TG 26:1_18:1_18:2

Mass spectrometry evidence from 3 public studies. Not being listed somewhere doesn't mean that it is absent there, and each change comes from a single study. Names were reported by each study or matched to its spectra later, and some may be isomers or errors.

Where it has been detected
• skeletal muscle (Danio rerio) — 1 study
• MIA PaCa-2 cells (Homo sapiens) — 1 study
• liver (Mus musculus) — 1 study

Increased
• liver of chow-fed mice | hepatocyte-specific Fitm2 knockout vs floxed control | 1.7x (n=5)